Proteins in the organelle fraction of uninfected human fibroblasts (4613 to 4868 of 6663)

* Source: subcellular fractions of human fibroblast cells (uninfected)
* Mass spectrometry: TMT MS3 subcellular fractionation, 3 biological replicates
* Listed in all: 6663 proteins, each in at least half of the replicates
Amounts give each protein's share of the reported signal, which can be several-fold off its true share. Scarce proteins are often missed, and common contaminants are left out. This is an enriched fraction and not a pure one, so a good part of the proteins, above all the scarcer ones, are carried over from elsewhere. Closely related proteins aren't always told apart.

rank,symbol,name,organism,share (ppm)
4613,SCAMP2,Secretory carrier-associated membrane protein 2,Homo sapiens,37
4614,INPP5K,Inositol polyphosphate 5-phosphatase K,Homo sapiens,37
4615,ACP1,Low molecular weight phosphotyrosine protein phosphatase,Homo sapiens,37
4616,LAMTOR3,Ragulator complex protein LAMTOR3,Homo sapiens,37
4617,RRP9,U3 small nucleolar RNA-interacting protein 2,Homo sapiens,37
4618,NOL10,Nucleolar protein 10,Homo sapiens,37
4619,LTBP2,Latent-transforming growth factor beta-binding protein 2,Homo sapiens,37
4620,MASTL,Serine/threonine-protein kinase greatwall,Homo sapiens,37
4621,TRIM27,Zinc finger protein RFP,Homo sapiens,37
4622,GABPA,GA-binding protein alpha chain,Homo sapiens,37
4623,ABL2,Tyrosine-protein kinase ABL2,Homo sapiens,37
4624,FYTTD1,UAP56-interacting factor,Homo sapiens,37
4625,PDCD2,Programmed cell death protein 2,Homo sapiens,37
4626,SFSWAP,"Splicing factor, suppressor of white-apricot homolog",Homo sapiens,37
4627,STXBP4,Syntaxin-binding protein 4,Homo sapiens,36
4628,DENND4A,C-myc promoter-binding protein,Homo sapiens,36
4629,PTEN,"Phosphatidylinositol 3,4,5-trisphosphate 3-phosphatase and dual-specificity protein phosphatase PTEN",Homo sapiens,36
4630,FRS2,Fibroblast growth factor receptor substrate 2,Homo sapiens,36
4631,GEMIN6,Gem-associated protein 6,Homo sapiens,36
4632,TMEM65,Transmembrane protein 65,Homo sapiens,36
4633,GPATCH8,G patch domain-containing protein 8,Homo sapiens,36
4634,WDR20,WD repeat-containing protein 20,Homo sapiens,36
4635,ZDHHC3,Palmitoyltransferase ZDHHC3,Homo sapiens,36
4636,PIP4P1,"Type 1 phosphatidylinositol 4,5-bisphosphate 4-phosphatase",Homo sapiens,36
4637,MON1B,Vacuolar fusion protein MON1 homolog B,Homo sapiens,36
4638,TTI1,TELO2-interacting protein 1 homolog,Homo sapiens,36
4639,STX17,Syntaxin-17,Homo sapiens,36
4640,LRP12,Low-density lipoprotein receptor-related protein 12,Homo sapiens,36
4641,ATF7IP,Activating transcription factor 7-interacting protein 1,Homo sapiens,36
4642,NACAD,NAC-alpha domain-containing protein 1,Homo sapiens,36
4643,EMILIN2,EMILIN-2,Homo sapiens,36
4644,WDR5,WD repeat-containing protein 5,Homo sapiens,36
4645,TMEM128,Transmembrane protein 128,Homo sapiens,36
4646,HAUS8,HAUS augmin-like complex subunit 8,Homo sapiens,36
4647,SAYSD1,SAYSvFN domain-containing protein 1,Homo sapiens,36
4648,MIB2,E3 ubiquitin-protein ligase MIB2,Homo sapiens,36
4649,CTU2,Cytoplasmic tRNA 2-thiolation protein 2,Homo sapiens,36
4650,PMVK,Phosphomevalonate kinase,Homo sapiens,36
4651,VMA22,Vacuolar ATPase assembly protein VMA22,Homo sapiens,36
4652,TNFAIP1,BTB/POZ domain-containing adapter for CUL3-mediated RhoA degradation protein 2,Homo sapiens,36
4653,ACY1,Aminoacylase-1,Homo sapiens,36
4654,RBM22,Pre-mRNA-splicing factor RBM22,Homo sapiens,36
4655,RPA3,Replication protein A 14 kDa subunit,Homo sapiens,36
4656,COIL,Coilin,Homo sapiens,36
4657,VPS54,Vacuolar protein sorting-associated protein 54,Homo sapiens,36
4658,FHL3,Four and a half LIM domains protein 3,Homo sapiens,36
4659,HPF1,Histone PARylation factor 1,Homo sapiens,36
4660,SGPP1,Sphingosine-1-phosphate phosphatase 1,Homo sapiens,36
4661,PIP5K1C,Phosphatidylinositol 4-phosphate 5-kinase type-1 gamma,Homo sapiens,36
4662,LGALS3BP,Galectin-3-binding protein,Homo sapiens,36
4663,WRN,Bifunctional 3'-5' exonuclease/ATP-dependent helicase WRN,Homo sapiens,36
4664,IVNS1ABP,Influenza virus NS1A-binding protein,Homo sapiens,36
4665,MED24,Mediator of RNA polymerase II transcription subunit 24,Homo sapiens,36
4666,DCPS,m7GpppX diphosphatase,Homo sapiens,36
4667,WWP1,NEDD4-like E3 ubiquitin-protein ligase WWP1,Homo sapiens,36
4668,RGS3,Regulator of G-protein signaling 3,Homo sapiens,36
4669,DNASE1L1,Deoxyribonuclease-1-like 1,Homo sapiens,36
4670,ELP4,Elongator complex protein 4,Homo sapiens,36
4671,SP100,Nuclear autoantigen Sp-100,Homo sapiens,36
4672,INTS7,Integrator complex subunit 7,Homo sapiens,36
4673,LIG4,DNA ligase 4,Homo sapiens,36
4674,FAM193B,Protein FAM193B,Homo sapiens,36
4675,FABP3,"Fatty acid-binding protein, heart",Homo sapiens,36
4676,BLZF1,Golgin-45,Homo sapiens,36
4677,CDR2,Cerebellar degeneration-related protein 2,Homo sapiens,36
4678,GNPTG,N-acetylglucosamine-1-phosphotransferase subunit gamma,Homo sapiens,36
4679,GNPNAT1,Glucosamine 6-phosphate N-acetyltransferase,Homo sapiens,36
4680,CMSS1,Protein CMSS1,Homo sapiens,36
4681,EWSR1,RNA-binding protein EWS,Homo sapiens,36
4682,NMNAT1,Nicotinamide/nicotinic acid mononucleotide adenylyltransferase 1,Homo sapiens,36
4683,DKK3,Dickkopf-related protein 3,Homo sapiens,36
4684,COA3,"Cytochrome c oxidase assembly factor 3 homolog, mitochondrial",Homo sapiens,36
4685,TTC28,Tetratricopeptide repeat protein 28,Homo sapiens,35
4686,LYSMD3,LysM and putative peptidoglycan-binding domain-containing protein 3,Homo sapiens,35
4687,WDR76,WD repeat-containing protein 76,Homo sapiens,35
4688,NCK2,Cytoplasmic protein NCK2,Homo sapiens,35
4689,CAVIN2,Caveolae-associated protein 2,Homo sapiens,35
4690,PSRC1,Proline/serine-rich coiled-coil protein 1,Homo sapiens,35
4691,SPG11,Spatacsin,Homo sapiens,35
4692,HSPB8,Heat shock protein beta-8,Homo sapiens,35
4693,NACC1,Nucleus accumbens-associated protein 1,Homo sapiens,35
4694,WASF1,Actin-binding protein WASF1,Homo sapiens,35
4695,DGUOK,"Deoxyguanosine kinase, mitochondrial",Homo sapiens,35
4696,PLEKHM2,Pleckstrin homology domain-containing family M member 2,Homo sapiens,35
4697,PDE4DIP,Myomegalin,Homo sapiens,35
4698,MGA,MAX gene-associated protein,Homo sapiens,35
4699,YIF1B,Protein YIF1B,Homo sapiens,35
4700,NUP37,Nucleoporin Nup37,Homo sapiens,35
4701,TCF12,Transcription factor 12,Homo sapiens,35
4702,MED13,Mediator of RNA polymerase II transcription subunit 13,Homo sapiens,35
4703,LSM2,U6 snRNA-associated Sm-like protein LSm2,Homo sapiens,35
4704,TAB2,TGF-beta-activated kinase 1 and MAP3K7-binding protein 2,Homo sapiens,35
4705,TBL1X,F-box-like/WD repeat-containing protein TBL1X,Homo sapiens,35
4706,GPX1,Glutathione peroxidase 1,Homo sapiens,35
4707,PDZRN3,E3 ubiquitin-protein ligase PDZRN3,Homo sapiens,35
4708,UXT,Protein UXT,Homo sapiens,35
4709,PRCC,Proline-rich protein PRCC,Homo sapiens,35
4710,BAZ2A,Bromodomain adjacent to zinc finger domain protein 2A,Homo sapiens,35
4711,SAP130,Histone deacetylase complex subunit SAP130,Homo sapiens,35
4712,USP34,Ubiquitin carboxyl-terminal hydrolase 34,Homo sapiens,35
4713,SLC6A6,Sodium- and chloride-dependent taurine transporter,Homo sapiens,35
4714,AATF,Protein AATF,Homo sapiens,35
4715,DNAJB2,DnaJ homolog subfamily B member 2,Homo sapiens,35
4716,TOP3A,DNA topoisomerase 3-alpha,Homo sapiens,35
4717,TRIM38,E3 ubiquitin-protein ligase TRIM38,Homo sapiens,35
4718,TMEM181,Transmembrane protein 181,Homo sapiens,35
4719,HDAC5,Histone deacetylase 5,Homo sapiens,35
4720,SIRT2,NAD-dependent protein deacetylase sirtuin-2,Homo sapiens,35
4721,CCN3,CCN family member 3,Homo sapiens,35
4722,FYN,Tyrosine-protein kinase Fyn,Homo sapiens,35
4723,ESS2,Splicing factor ESS-2 homolog,Homo sapiens,35
4724,WIPF1,WAS/WASL-interacting protein family member 1,Homo sapiens,35
4725,DPCD,Protein DPCD,Homo sapiens,35
4726,EIPR1,EARP and GARP complex-interacting protein 1,Homo sapiens,35
4727,NUBP2,Cytosolic Fe-S cluster assembly factor NUBP2,Homo sapiens,35
4728,NLRX1,NLR family member X1,Homo sapiens,35
4729,KLC4,Kinesin light chain 4,Homo sapiens,35
4730,CYTH3,Cytohesin-3,Homo sapiens,35
4731,ERCC4,DNA repair endonuclease XPF,Homo sapiens,34
4732,CMC4,Cx9C motif-containing protein 4,Homo sapiens,34
4733,HS1BP3,HCLS1-binding protein 3,Homo sapiens,34
4734,KRIT1,Krev interaction trapped protein 1,Homo sapiens,34
4735,PRKACA,cAMP-dependent protein kinase catalytic subunit alpha,Homo sapiens,34
4736,SMYD3,Histone-lysine N-methyltransferase SMYD3,Homo sapiens,34
4737,POLR1G,DNA-directed RNA polymerase I subunit RPA34,Homo sapiens,34
4738,CXorf38,Uncharacterized protein CXorf38,Homo sapiens,34
4739,MACROD1,ADP-ribose glycohydrolase MACROD1,Homo sapiens,34
4740,FTSJ1,tRNA (cytidine(32)/guanosine(34)-2'-O)-methyltransferase,Homo sapiens,34
4741,DMAP1,DNA methyltransferase 1-associated protein 1,Homo sapiens,34
4742,MAP3K4,Mitogen-activated protein kinase kinase kinase 4,Homo sapiens,34
4743,ZEB2,Zinc finger E-box-binding homeobox 2,Homo sapiens,34
4744,PRR5L,Proline-rich protein 5-like,Homo sapiens,34
4745,GLIPR2,Golgi-associated plant pathogenesis-related protein 1,Homo sapiens,34
4746,PPP4R3A,Serine/threonine-protein phosphatase 4 regulatory subunit 3A,Homo sapiens,34
4747,HECTD4,Probable E3 ubiquitin-protein ligase HECTD4,Homo sapiens,34
4748,ARID4B,AT-rich interactive domain-containing protein 4B,Homo sapiens,34
4749,R3HCC1L,Coiled-coil domain-containing protein R3HCC1L,Homo sapiens,34
4750,RXRB,Retinoic acid receptor RXR-beta,Homo sapiens,34
4751,SF3B5,Splicing factor 3B subunit 5,Homo sapiens,34
4752,VPS28,Vacuolar protein sorting-associated protein 28 homolog,Homo sapiens,34
4753,RBM45,RNA-binding protein 45,Homo sapiens,34
4754,GMFB,Glia maturation factor beta,Homo sapiens,34
4755,PRKCB,Protein kinase C beta type,Homo sapiens,34
4756,HOOK2,Protein Hook homolog 2,Homo sapiens,34
4757,BABAM1,BRISC and BRCA1-A complex member 1,Homo sapiens,34
4758,COX15,Heme A synthase COX15,Homo sapiens,34
4759,RNF31,E3 ubiquitin-protein ligase RNF31,Homo sapiens,34
4760,ZMIZ1,Zinc finger MIZ domain-containing protein 1,Homo sapiens,34
4761,UPF3A,Regulator of nonsense transcripts 3A,Homo sapiens,34
4762,PPIP5K1,Inositol hexakisphosphate and diphosphoinositol-pentakisphosphate kinase 1,Homo sapiens,34
4763,TAF7,Transcription initiation factor TFIID subunit 7,Homo sapiens,34
4764,CLEC3B,Tetranectin,Homo sapiens,34
4765,FAT3,Protocadherin Fat 3,Homo sapiens,34
4766,ITM2B,Integral membrane protein 2B,Homo sapiens,34
4767,CWC27,Spliceosome-associated protein CWC27 homolog,Homo sapiens,34
4768,PPAN,Suppressor of SWI4 1 homolog,Homo sapiens,34
4769,PPHLN1,Periphilin-1,Homo sapiens,34
4770,TNFRSF12A,Tumor necrosis factor receptor superfamily member 12A,Homo sapiens,34
4771,CENPB,Major centromere autoantigen B,Homo sapiens,34
4772,M,Matrix protein,Sendai virus,34
4773,SMC5,Structural maintenance of chromosomes protein 5,Homo sapiens,34
4774,ZBTB11,Zinc finger and BTB domain-containing protein 11,Homo sapiens,34
4775,SENP1,Sentrin-specific protease 1,Homo sapiens,34
4776,USP1,Ubiquitin carboxyl-terminal hydrolase 1,Homo sapiens,33
4777,POLR2C,DNA-directed RNA polymerase II subunit RPB3,Homo sapiens,33
4778,TASOR2,Protein TASOR 2,Homo sapiens,33
4779,SHFL,Shiftless antiviral inhibitor of ribosomal frameshifting protein,Homo sapiens,33
4780,PSTPIP2,Proline-serine-threonine phosphatase-interacting protein 2,Homo sapiens,33
4781,MED8,Mediator of RNA polymerase II transcription subunit 8,Homo sapiens,33
4782,CCND1,G1/S-specific cyclin-D1,Homo sapiens,33
4783,KIF18A,Kinesin-like protein KIF18A,Homo sapiens,33
4784,NCBP2,Nuclear cap-binding protein subunit 2,Homo sapiens,33
4785,COPS8,COP9 signalosome complex subunit 8,Homo sapiens,33
4786,CINP,Cyclin-dependent kinase 2-interacting protein,Homo sapiens,33
4787,WDR41,WD repeat-containing protein 41,Homo sapiens,33
4788,MPHOSPH6,M-phase phosphoprotein 6,Homo sapiens,33
4789,RGMB,Repulsive guidance molecule B,Homo sapiens,33
4790,HMGA2,High mobility group protein HMGI-C,Homo sapiens,33
4791,CDK4,Cyclin-dependent kinase 4,Homo sapiens,33
4792,ACSS2,"Acetyl-coenzyme A synthetase, cytoplasmic",Homo sapiens,33
4793,STEEP1,STING ER exit protein,Homo sapiens,33
4794,CNNM4,Metal transporter CNNM4,Homo sapiens,33
4795,CNTRL,Centriolin,Homo sapiens,33
4796,EZH2,Histone-lysine N-methyltransferase EZH2,Homo sapiens,33
4797,APOBEC3C,DNA dC->dU-editing enzyme APOBEC-3C,Homo sapiens,33
4798,MRPL42,Large ribosomal subunit protein mL42,Homo sapiens,33
4799,FZR1,Fizzy-related protein homolog,Homo sapiens,33
4800,RCOR1,REST corepressor 1,Homo sapiens,33
4801,TTC19,"Tetratricopeptide repeat protein 19, mitochondrial",Homo sapiens,33
4802,HECW2,E3 ubiquitin-protein ligase HECW2,Homo sapiens,33
4803,CCSER2,Serine-rich coiled-coil domain-containing protein 2,Homo sapiens,33
4804,CYLD,Ubiquitin carboxyl-terminal hydrolase CYLD,Homo sapiens,33
4805,FIG4,Polyphosphoinositide phosphatase,Homo sapiens,33
4806,SNRPF,Small nuclear ribonucleoprotein F,Homo sapiens,33
4807,USP36,Ubiquitin carboxyl-terminal hydrolase 36,Homo sapiens,33
4808,CTDSPL2,CTD small phosphatase-like protein 2,Homo sapiens,33
4809,PHAX,Phosphorylated adapter RNA export protein,Homo sapiens,33
4810,RPS6KB1,Ribosomal protein S6 kinase beta-1,Homo sapiens,33
4811,INTS10,Integrator complex subunit 10,Homo sapiens,33
4812,BLOC1S4,Biogenesis of lysosome-related organelles complex 1 subunit 4,Homo sapiens,33
4813,QTRT1,Queuine tRNA-ribosyltransferase catalytic subunit 1,Homo sapiens,33
4814,ABL1,Tyrosine-protein kinase ABL1,Homo sapiens,33
4815,MRGPRF,Mas-related G-protein coupled receptor member F,Homo sapiens,33
4816,LZTFL1,Leucine zipper transcription factor-like protein 1,Homo sapiens,33
4817,GPATCH1,G patch domain-containing protein 1,Homo sapiens,33
4818,ROR1,Inactive tyrosine-protein kinase transmembrane receptor ROR1,Homo sapiens,33
4819,CYP2U1,Cytochrome P450 2U1,Homo sapiens,33
4820,BABAM2,BRISC and BRCA1-A complex member 2,Homo sapiens,33
4821,H2AZ2,Histone H2A.V,Homo sapiens,33
4822,AP5Z1,AP-5 complex subunit zeta-1,Homo sapiens,33
4823,SHTN1,Shootin-1,Homo sapiens,33
4824,RBBP4,Histone-binding protein RBBP4,Homo sapiens,33
4825,PDCD6,Programmed cell death protein 6,Homo sapiens,33
4826,UBE3B,Ubiquitin-protein ligase E3B,Homo sapiens,33
4827,HLCS,Biotin--protein ligase,Homo sapiens,33
4828,PDF,"Peptide deformylase, mitochondrial",Homo sapiens,32
4829,RLIG1,RNA ligase 1,Homo sapiens,32
4830,CORO1A,Coronin-1A,Homo sapiens,32
4831,PKP4,Plakophilin-4,Homo sapiens,32
4832,TMA16,Translation machinery-associated protein 16,Homo sapiens,32
4833,PHF1,PHD finger protein 1,Homo sapiens,32
4834,PRPF18,Pre-mRNA-splicing factor 18,Homo sapiens,32
4835,PARP2,Poly [ADP-ribose] polymerase 2,Homo sapiens,32
4836,CIC,Protein capicua homolog,Homo sapiens,32
4837,IRS1,Insulin receptor substrate 1,Homo sapiens,32
4838,ZMYND11,Zinc finger MYND domain-containing protein 11,Homo sapiens,32
4839,SLC9A6,Sodium/hydrogen exchanger 6,Homo sapiens,32
4840,LYPLA1,Acyl-protein thioesterase 1,Homo sapiens,32
4841,CETN3,Centrin-3,Homo sapiens,32
4842,LRCH2,Leucine-rich repeat and calponin homology domain-containing protein 2,Homo sapiens,32
4843,SRA1,Steroid receptor RNA activator 1,Homo sapiens,32
4844,ZC3H12C,Probable ribonuclease ZC3H12C,Homo sapiens,32
4845,DCAF7,DDB1- and CUL4-associated factor 7,Homo sapiens,32
4846,POLR3C,DNA-directed RNA polymerase III subunit RPC3,Homo sapiens,32
4847,PUS7L,Pseudouridylate synthase PUS7L,Homo sapiens,32
4848,RFX1,MHC class II regulatory factor RFX1,Homo sapiens,32
4849,UBE2E3,Ubiquitin-conjugating enzyme E2 E3,Homo sapiens,32
4850,ORC4,Origin recognition complex subunit 4,Homo sapiens,32
4851,ZCCHC17,Zinc finger CCHC domain-containing protein 17,Homo sapiens,32
4852,XRCC4,DNA repair protein XRCC4,Homo sapiens,32
4853,KDM2A,Lysine-specific demethylase 2A,Homo sapiens,32
4854,POLR2H,"DNA-directed RNA polymerases I, II, and III subunit RPABC3",Homo sapiens,32
4855,MGMT,Methylated-DNA--protein-cysteine methyltransferase,Homo sapiens,32
4856,PDSS2,All trans-polyprenyl-diphosphate synthase PDSS2,Homo sapiens,32
4857,GHDC,GH3 domain-containing protein,Homo sapiens,32
4858,MLPH,Melanophilin,Homo sapiens,32
4859,IFT172,Intraflagellar transport protein 172 homolog,Homo sapiens,32
4860,GOLPH3L,Golgi phosphoprotein 3-like,Homo sapiens,32
4861,PRKAB2,5'-AMP-activated protein kinase subunit beta-2,Homo sapiens,32
4862,CCDC12,Coiled-coil domain-containing protein 12,Homo sapiens,32
4863,MTA3,Metastasis-associated protein MTA3,Homo sapiens,32
4864,IFT57,Intraflagellar transport protein 57 homolog,Homo sapiens,32
4865,CYBRD1,Plasma membrane ascorbate-dependent reductase CYBRD1,Homo sapiens,32
4866,PPIL1,Peptidyl-prolyl cis-trans isomerase-like 1,Homo sapiens,32
4867,NKIRAS2,NF-kappa-B inhibitor-interacting Ras-like protein 2,Homo sapiens,32
4868,PCBP4,Poly(rC)-binding protein 4,Homo sapiens,32